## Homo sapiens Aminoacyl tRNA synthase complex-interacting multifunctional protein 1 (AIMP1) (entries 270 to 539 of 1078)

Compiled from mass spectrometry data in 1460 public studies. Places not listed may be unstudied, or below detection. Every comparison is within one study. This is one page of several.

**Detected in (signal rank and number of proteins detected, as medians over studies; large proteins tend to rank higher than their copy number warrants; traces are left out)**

- IGROV1 cells: no. 790 of 5200 (1 study)
- embryonic stem cells: no. 930 of 7100 (6 studies, 430 to 2300)
- induced pluripotent stem cells: no. 920 of 7000 (20 studies, middle half 730 to 1200)
- OCI-AML2 cells: no. 800 of 5200 (2 studies, 770 to 830)
- UPMD2 cells: no. 620 of 3200 (1 study)
- SeAx cells: no. 650 of 3500 (1 study)
- Expi293F cells: no. 640 of 3400 (1 study)
- colorectal cancer organoids: no. 750 of 4600 (4 studies, 460 to 890)
- HEK293T cells (Homo sapiens with Human immunodeficiency virus 2): no. 320 of 820 (1 study)
- CHLA-266 cells: no. 580 of 2700 (1 study)
- Flp-In 293 cells: no. 970 of 7700 (1 study)
- NT2 cells: no. 870 of 6100 (2 studies, 780 to 950)
- fibroblasts: no. 840 of 5700 (6 studies, 740 to 1500)
- aortic endothelial cells: no. 870 of 6100 (2 studies, 700 to 1000)
- HSC-6 cells: no. 630 of 3200 (1 study)
- EOL-1 cells: no. 850 of 5900 (1 study)
- 92-1 cells: no. 600 of 2900 (1 study)
- BT12 cells: no. 540 of 2400 (1 study)
- SK-N-SH cells (Homo sapiens with West Nile virus): no. 630 of 3200 (1 study)
- OCI-AML5 cells: no. 860 of 5900 (1 study)
- PC-3 cells: no. 850 of 5800 (10 studies, middle half 800 to 940)
- SNU-423 cells: no. 910 of 6600 (1 study)
- NB1 cells: no. 1000 of 8300 (2 studies, 990 to 1100)
- monocyte-derived mature dendritic cells (Homo sapiens with Human alphaherpesvirus 2): no. 700 of 3900 (1 study)
- endometrium: no. 710 of 4000 (1 study)
- MM6 cells: no. 870 of 5900 (1 study)
- induced neurons: no. 930 of 6700 (4 studies, 630 to 960)
- RD cells: no. 990 of 7700 (2 studies, 680 to 1300)
- dental pulp stem cells: no. 750 of 4400 (1 study)
- LN-229 cells: no. 610 of 2900 (1 study)
- naive pluripotent stem cells: no. 740 of 4300 (1 study)
- mature monocyte-derived dendritic cells: no. 700 of 3800 (1 study)
- GAMG cells: no. 950 of 7000 (2 studies, 780 to 1100)
- BLM cells: no. 1000 of 7700 (1 study)
- OVCAR-3 cells: no. 980 of 7300 (3 studies, 600 to 1200)
- UPMM2 cells: no. 620 of 3000 (1 study)
- iPSC-derived podocytes: no. 670 of 3400 (1 study)
- HPB-ALL cells: no. 650 of 3200 (1 study)
- NT2-D1 cells: no. 800 of 4800 (1 study)
- SCaBER cells: no. 840 of 5400 (1 study)
- bronchial epithelial cells (Homo sapiens with Severe acute respiratory syndrome coronavirus 2): no. 840 of 5400 (1 study)
- iPSC-derived retinal pigment epithelium: no. 1000 of 7600 (1 study)
- Panc-1 cells: no. 860 of 5600 (8 studies, middle half 670 to 890)
- OE33 cells: no. 780 of 4600 (2 studies, 560 to 1000)
- SUP-T1 cells: no. 600 of 2700 (2 studies, 550 to 650)
- HEL92.1.7 cells: no. 890 of 5800 (1 study)
- prostate cancer cells: no. 980 of 7100 (3 studies, 670 to 1000)
- QH cells: no. 690 of 3500 (1 study)
- WI-38 cells: no. 590 of 2500 (1 study)
- BT40 cells: no. 800 of 4600 (1 study)
- TIG-3 cells: no. 960 of 6700 (1 study)
- PNT1A cells: no. 860 of 5300 (1 study)
- MCF-7 cells: no. 770 of 4200 (36 studies, middle half 590 to 1000)
- THP-1 macrophages: no. 750 of 4000 (10 studies, middle half 620 to 900)
- right atrium: no. 860 of 5200 (2 studies, 630 to 1100)
- osteosarcoma cells: no. 1000 of 7100 (1 study)
- HGEK-16 gingival keratinocytes (Homo sapiens with Aggregatibacter actinomycetemcomitans): no. 680 of 3300 (1 study)
- WM-266-4 cells: no. 590 of 2500 (1 study)
- A431/CCKBR cells: no. 700 of 3500 (1 study)
- pericytes: no. 960 of 6500 (1 study)
- cultured cancer cells: no. 1100 of 8300 (1 study)
- OMM2.5 cells: no. 690 of 3400 (1 study)
- RMG-1 cells: no. 600 of 2500 (1 study)
- UMRC-2 cells: no. 580 of 2400 (1 study)
- SNU-387 cells: no. 950 of 6300 (2 studies, 810 to 1100)
- A2780 cells: no. 930 of 6100 (4 studies, 340 to 1200)
- myoblasts (Homo sapiens with Zika virus): no. 680 of 3300 (1 study)
- bronchial epithelial cells (Homo sapiens with Severe acute respiratory syndrome-related coronavirus): no. 880 of 5400 (1 study)
- SK-MEL-239 cells: no. 820 of 4700 (1 study)
- UT-7 cells: no. 910 of 5900 (1 study)
- EA.hy926 cells: no. 1100 of 7900 (2 studies, 660 to 1500)
- blood serum: no. 440 of 1300 (1 study)
- SiHa cells (Homo sapiens with Human papillomavirus type 16): no. 750 of 3900 (1 study)
- Huh1 cells: no. 920 of 5900 (2 studies, 640 to 1200)
- SW480 cells: no. 970 of 6500 (9 studies, middle half 830 to 1300)
- KBM-7 cells: no. 1000 of 7500 (1 study)
- MIA PaCa-2 cells: no. 860 of 5100 (13 studies, middle half 830 to 950)
- KG-1 cells: no. 940 of 6000 (1 study)
- limbal epithelial stem cells: no. 780 of 4100 (1 study)
- cerebral organoids: no. 900 of 5400 (9 studies, middle half 790 to 1000)
- SF188 cells: no. 640 of 2800 (1 study)
- SIG-M5 cells: no. 930 of 5800 (1 study)
- skeletal muscle myotubes: no. 720 of 3400 (2 studies, 530 to 900)
- UPMM3 cells: no. 700 of 3200 (1 study)
- retinal pigment epithelium: no. 1000 of 7100 (1 study)
- Ishikawa cells: no. 900 of 5400 (2 studies, 820 to 980)
- THP-1 cells (Homo sapiens with Semliki Forest virus): no. 860 of 4900 (1 study)
- HMEC-1 cells: no. 710 of 3300 (1 study)
- iPSC-derived cardiomyocyte differentiation culture: no. 810 of 4400 (1 study)
- SD-1 cells: no. 930 of 5700 (1 study)
- NCH82 cells: no. 630 of 2600 (1 study)
- NCI-H1975 cells: no. 920 of 5500 (2 studies, 800 to 1000)
- ACH-3P cells: no. 630 of 2600 (1 study)
- OVSAHO cells: no. 870 of 5000 (1 study)
- T47D cells: no. 810 of 4300 (8 studies, middle half 610 to 900)
- HMC3 cells: no. 1100 of 8100 (2 studies, 860 to 1400)
- HepAD38 cells: no. 820 of 4400 (1 study)
- C1R cells: no. 590 of 2200 (1 study)
- RS4;11 cells: no. 950 of 5800 (1 study)
- H226 cells: no. 700 of 3100 (1 study)
- MKL-1 cells (Homo sapiens with Merkel cell polyomavirus): no. 790 of 3900 (1 study)
- adrenal gland: no. 1000 of 6300 (3 studies, 940 to 1900)
- CD4+CCR6+ T cells: no. 890 of 5000 (1 study)
- NCI-H838 cells: no. 710 of 3100 (1 study)
- Mono-Mac-6 cells: no. 980 of 6000 (1 study)
- choroid plexus organoids: no. 1000 of 6300 (1 study)
- COR-L24 cells: no. 1200 of 8500 (1 study)
- H9 embryonic stem cells: no. 860 of 4600 (1 study)
- SK-HEP-1 cells: no. 770 of 3600 (1 study)
- SET-2 cells: no. 980 of 5900 (1 study)
- mobilized peripheral blood CD34+ cells: no. 1200 of 8300 (1 study)
- peripheral blood leukocytes: no. 810 of 4100 (1 study)
- iPSC-derived neural cells: no. 1200 of 8300 (1 study)
- organotypic epidermis: no. 1000 of 6700 (1 study)
- keratinocytes: no. 820 of 4100 (6 studies, 470 to 950)
- giant cell tumor of bone cells: no. 1100 of 7000 (1 study)
- BT-549 cells: no. 980 of 5900 (4 studies, 850 to 1200)
- HFF-1 cells: no. 880 of 4700 (4 studies, 750 to 1100)
- anterior lens capsule: no. 950 of 5500 (1 study)
- proximal tubular epithelial cells: no. 1000 of 6400 (1 study)
- TEX cells: no. 1100 of 6800 (1 study)
- OVCAR-8 cells: no. 1000 of 6000 (3 studies, 410 to 1300)
- lung microvascular endothelial cells: no. 880 of 4600 (1 study)
- coronary artery endothelial cells: no. 810 of 3900 (4 studies, 640 to 1000)
- bronchial epithelial cells: no. 790 of 3700 (3 studies, 620 to 860)
- MOLT-4 cells: no. 970 of 5600 (2 studies, 850 to 1100)
- A549 cells (Homo sapiens with Influenza B virus): no. 950 of 5300 (1 study)
- A549 cells (Homo sapiens with Severe acute respiratory syndrome coronavirus 2): no. 830 of 4100 (4 studies, 390 to 1200)
- Hs 578T cells: no. 980 of 5600 (2 studies, 450 to 1500)
- SCC13 cells: no. 860 of 4400 (1 study)
- HPNE cells: no. 920 of 4900 (1 study)
- CHME3 cells: no. 800 of 3800 (1 study)
- mesenchymal stem cells: no. 910 of 4800 (4 studies, 550 to 1100)
- RERF-LC-KJ cells: no. 750 of 3300 (1 study)
- NCI-H929 cells: no. 1200 of 8500 (1 study)
- induced hepatocytes: no. 1000 of 5900 (1 study)
- HaCaT cells: no. 630 of 2300 (10 studies, middle half 580 to 760)
- C-28/I2 cells: no. 820 of 3800 (1 study)
- ovarian tumor: no. 1100 of 7300 (3 studies, 950 to 1400)
- iPSC-derived myoblasts: no. 1000 of 5700 (1 study)
- K029A cells: no. 1100 of 6600 (1 study)
- peripheral blood mononuclear cells: no. 1000 of 5900 (5 studies, 650 to 1900)
- LNCaP-abl cells: no. 580 of 1900 (1 study)
- A549 cells (Homo sapiens with Human adenovirus C serotype 5): no. 1000 of 5600 (1 study)
- glioblastoma cells: no. 940 of 5000 (6 studies, 790 to 2500)
- SU-DIPGXIII cells: no. 680 of 2600 (1 study)
- iPSC-derived cardiomyocytes: no. 910 of 4600 (8 studies, middle half 790 to 1000)
- telencephalic organoids: no. 1000 of 5900 (1 study)
- iPSC-derived cardiac cells: no. 1100 of 6800 (1 study)
- GP2d cells: no. 1100 of 6200 (1 study)
- SW1710 cells: no. 670 of 2500 (1 study)
- NIH:OVCAR-3 cells: no. 940 of 4900 (1 study)
- IMR-90 cells: no. 1200 of 7500 (1 study)
- WPMY-1 cells: no. 740 of 3100 (1 study)
- SK-N-SH cells: no. 770 of 3300 (1 study)
- WaGa cells (Homo sapiens with Merkel cell polyomavirus): no. 870 of 4200 (1 study)
- RT-112 cells: no. 680 of 2600 (2 studies, 650 to 720)
- exocrine pancreas: no. 1000 of 5800 (2 studies, 690 to 1400)
- DU145 cells: no. 1100 of 6200 (2 studies)
- activated CD4+ T cells: no. 800 of 3400 (1 study)
- NCM460 cells: no. 500 of 1300 (1 study)
- T24 cells: no. 900 of 4400 (4 studies, 860 to 1000)
- bladder cancer cell lines: no. 950 of 4900 (1 study)
- H441 cells: no. 1200 of 7600 (3 studies, 770 to 2000)
- ovarian carcinoma: no. 910 of 4400 (1 study)
- left atrium: no. 990 of 5300 (1 study)
- fibroblasts (Homo sapiens with Human betaherpesvirus 5): no. 1100 of 6900 (1 study)
- leukemic stem/progenitor cells: no. 1200 of 7800 (1 study)
- 2-cell embryo: no. 1100 of 6100 (1 study)
- BE(2)-C cells: no. 1000 of 5400 (2 studies, 990 to 1000)
- trophectoderm stem cells: no. 750 of 3000 (1 study)
- brain microvascular endothelial cells: no. 960 of 4900 (5 studies, 760 to 1000)
- MEG-01 cells: no. 1200 of 7300 (2 studies, 840 to 1500)
- ARPE-19 cells: no. 1100 of 6600 (2 studies, 1000 to 1200)
- bone marrow mesenchymal stem cells: no. 880 of 4000 (3 studies, 690 to 1100)
- NCI-H660 cells: no. 1400 of 9500 (1 study)
- BEAS-2B cells: no. 1000 of 5100 (2 studies, 890 to 1100)
- bone marrow stromal stem cells: no. 850 of 3700 (1 study)
- placenta barrier model: no. 1200 of 7000 (1 study)
- RCC4 cells: no. 1100 of 6300 (1 study)
- DAOY cells: no. 1100 of 5900 (2 studies, 830 to 1300)
- NBL-S cells: no. 870 of 3900 (1 study)
- MUTZ-3 cells: no. 900 of 4200 (1 study)
- myoblasts: no. 730 of 2700 (2 studies)
- AML blasts: no. 1100 of 5800 (2 studies, 690 to 1400)
- H460 cells: no. 980 of 4800 (2 studies, 830 to 1100)
- myotubes: no. 710 of 2500 (3 studies, 670 to 730)
- Hs 766T cells: no. 690 of 2400 (2 studies, 620 to 760)
- LUHMES cells: no. 970 of 4700 (2 studies, 900 to 1000)
- trophoblast stem cells: no. 1000 of 5200 (2 studies, 950 to 1100)
- colon goblet cells: no. 1200 of 6800 (1 study)
- colon cancer cells: no. 1100 of 6100 (1 study)
- lymphoblastoid cells: no. 860 of 3600 (2 studies, 790 to 930)
- Huh7 xenograft tumor (Homo sapiens with Mus musculus): no. 950 of 4400 (1 study)
- PeTa cells: no. 870 of 3700 (1 study)
- AGS cells: no. 1000 of 5300 (3 studies, 970 to 1000)
- 2102Ep cells: no. 810 of 3200 (1 study)
- HFF-1 cells (Homo sapiens with Human betaherpesvirus 5): no. 1000 of 5100 (1 study)
- alveolar type 2 epithelial cells: no. 730 of 2600 (1 study)
- U-87 MG cells: no. 1000 of 5200 (4 studies, 680 to 1700)
- dermal fibroblasts: no. 1100 of 5300 (10 studies, middle half 750 to 1100)
- breast cell lines: no. 700 of 2300 (1 study)
- pancreatic tumor epithelium: no. 810 of 3200 (1 study)
- liver sinusoidal endothelial cells: no. 1200 of 6800 (1 study)
- breast: no. 940 of 4200 (4 studies, 820 to 1600)
- induced regulatory T cells: no. 850 of 3500 (1 study)
- U251 cells: no. 1100 of 5400 (3 studies, 1000 to 1500)
- Merkel cell carcinoma xenograft tumor (Homo sapiens with Mus musculus): no. 1500 of 11000 (1 study)
- A375R cells: no. 1100 of 5600 (1 study)
- HFE cells: no. 590 of 1700 (1 study)
- H1792 cells: no. 780 of 2900 (1 study)
- monocyte-derived macrophages: no. 910 of 3900 (10 studies, middle half 840 to 1300)
- esophagus: no. 990 of 4600 (4 studies, 950 to 1500)
- enteroids: no. 1200 of 6300 (1 study)
- LGG275 astrocytoma cells: no. 1100 of 5300 (1 study)
- LX-2 cells: no. 1300 of 7300 (2 studies, 1100 to 1400)
- Caki-1 cells: no. 690 of 2200 (3 studies, 460 to 890)
- SUIT-2 cells: no. 710 of 2300 (2 studies, 520 to 890)
- epidermis: no. 700 of 2200 (2 studies, 280 to 1100)
- skin fibroblasts: no. 930 of 3900 (8 studies, middle half 760 to 1000)
- 786-O cells: no. 640 of 1900 (2 studies, 630 to 660)
- bone marrow mesenchymal stromal cells: no. 1000 of 4800 (2 studies, 910 to 1200)
- pancreatic tumor: no. 1100 of 5100 (4 studies, 990 to 1600)
- HFFF2 cells (Homo sapiens with Human betaherpesvirus 5): no. 1200 of 6800 (1 study)
- tumor pericytes: no. 1100 of 5600 (1 study)
- NLF cells: no. 890 of 3600 (1 study)
- gingival fibroblasts (Homo sapiens with Human alphaherpesvirus 1): no. 1100 of 5200 (1 study)
- AML cells: no. 1100 of 5800 (4 studies, 430 to 2000)
- MelJuSo cells: no. 1100 of 5000 (2 studies, 890 to 1200)
- brain organoids (Homo sapiens with Oropouche virus): no. 1100 of 5200 (1 study)
- ES-2 cells: no. 1000 of 4800 (1 study)
- MO3.13 cells: no. 760 of 2600 (2 studies, 740 to 790)
- OMM2.3 cells: no. 870 of 3300 (1 study)
- pancreatic duct-like organoids: no. 1100 of 5200 (2 studies, 700 to 1500)
- endothelial cells: no. 780 of 2700 (2 studies, 670 to 890)
- lung: no. 960 of 4000 (8 studies, middle half 760 to 1300)
- jejunal enterocytes: no. 1200 of 6200 (1 study)
- pancreatic stellate cells: no. 780 of 2600 (2 studies, 410 to 1100)
- oral squamous cell carcinoma: no. 1000 of 4600 (1 study)
- coronary artery smooth muscle cells: no. 910 of 3600 (2 studies, 810 to 1000)
- A431 cells: no. 1200 of 6200 (4 studies, 830 to 3300)
- MKN45 cells: no. 750 of 2400 (1 study)
- mesangial cells: no. 1300 of 6800 (1 study)
- osteoblasts: no. 1300 of 7100 (1 study)
- EGI-1 cells: no. 1200 of 5800 (1 study)
- testicular peritubular cells: no. 780 of 2600 (2 studies, 480 to 1100)
- AC16 cells: no. 1200 of 6500 (2 studies, 1100 to 1400)
- CaOV3 cells: no. 1100 of 5000 (1 study)
- Capan-2 cells: no. 760 of 2400 (3 studies, 480 to 920)
- dermal lymphatic endothelial cells: no. 1100 of 4600 (1 study)
- monocyte-derived dendritic cells: no. 720 of 2100 (1 study)
- MDA-MB-415 cells: no. 990 of 4000 (1 study)
- neuroepithelial stem cells: no. 880 of 3200 (1 study)
- NCI-H292 cells: no. 700 of 2000 (1 study)
- neural progenitor cells: no. 980 of 4000 (6 studies, 800 to 1400)
- OSU-CLL cells: no. 450 of 840 (1 study)
- H1944 cells: no. 800 of 2700 (1 study)
- H1975 cells: no. 860 of 3000 (1 study)
- umbilical vein endothelial cells: no. 1000 of 4100 (6 studies, 570 to 1700)
- VCaP cells: no. 1200 of 6300 (2 studies, 1000 to 1400)
- CD4+ T cells: no. 1100 of 5200 (4 studies, 760 to 1700)
- kidney organoids: no. 980 of 3800 (2 studies, 870 to 1100)
- chronic lymphocytic leukemia cells: no. 980 of 3800 (3 studies, 820 to 1800)
- cytotrophoblast progenitor cells: no. 860 of 2900 (1 study)
- UM-UC-3 cells: no. 1000 of 4100 (2 studies, 880 to 1200)
- granulosa cells: no. 1000 of 4000 (4 studies, 740 to 1300)
- hepatic progenitor cells: no. 920 of 3400 (1 study)
- medulloblastoma: no. 1400 of 7700 (2 studies, 1100 to 1700)
- ileum: no. 940 of 3500 (1 study)
- blastocyst: no. 1200 of 5800 (1 study)